**Equus caballus BTD Biotinidase**

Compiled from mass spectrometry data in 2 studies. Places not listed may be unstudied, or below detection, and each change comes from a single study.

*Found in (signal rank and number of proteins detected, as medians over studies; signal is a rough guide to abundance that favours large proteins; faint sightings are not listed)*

• common digital extensor tendon  #1500 of 3800 (1 study)
• right atrium  #1400 of 3000 (1 study)
• superficial digital flexor tendon  #1900 of 4600 (1 study)
• left ventricle  #1600 of 2700 (1 study)
• left atrium  #1900 of 3100 (1 study)
• deep digital flexor tendon  #2200 of 3900 (1 study)

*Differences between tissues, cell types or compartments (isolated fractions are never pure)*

• Equus caballus; deep digital flexor tendon vs common digital extensor tendon: 1.6-fold lower (n=19)
• Equus caballus; superficial digital flexor tendon vs common digital extensor tendon: 1.6-fold lower (n=19)